# zmym2.S 4Fe-4S ferredoxin-type domain-containing protein, Xenopus laevis

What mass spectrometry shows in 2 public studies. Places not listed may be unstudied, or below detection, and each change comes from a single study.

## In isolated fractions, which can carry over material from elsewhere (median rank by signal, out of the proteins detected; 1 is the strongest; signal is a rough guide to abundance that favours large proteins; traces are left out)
egg extract, chromatin | rank 340 of 1200 (1 study)

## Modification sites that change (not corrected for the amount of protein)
S784 phosphorylation (A0A974DL38): progesterone-matured Xenopus laevis oocytes injected with HA-TRIM21 mRNA; Gwl depletion vs control antibody, at germinal vesicle breakdown: quantified only in control GVBD (n=5)
S784 phosphorylation (A0A974DL38): progesterone-matured Xenopus laevis oocytes injected with HA-TRIM21 mRNA; Gwl depletion vs control antibody, 4 h after germinal vesicle breakdown: quantified only in control GVBD+4h (n=5)